Title: NDUFS3 (NADH:ubiquinone oxidoreductase core subunit S3) in Canis lupus [A0A5F4CHY4]

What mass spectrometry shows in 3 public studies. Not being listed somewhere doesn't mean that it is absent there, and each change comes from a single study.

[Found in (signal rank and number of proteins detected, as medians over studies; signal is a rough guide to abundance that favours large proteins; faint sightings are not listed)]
* endothelial colony-forming cells | #870 of 7200 (1 study)
* mammary tumor | #590 of 2000 (1 study)

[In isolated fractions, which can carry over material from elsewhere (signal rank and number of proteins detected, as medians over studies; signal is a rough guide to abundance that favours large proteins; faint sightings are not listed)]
* cecum, mucus | #310 of 2700 (1 study)
* duodenum, mucus | #390 of 3300 (1 study)
* distal colon, mucus | #400 of 3600 (1 study)
* jejunum, mucus | #410 of 3500 (1 study)
* proximal colon, mucus | #410 of 3200 (1 study)
* ileum, mucus | #450 of 3100 (1 study)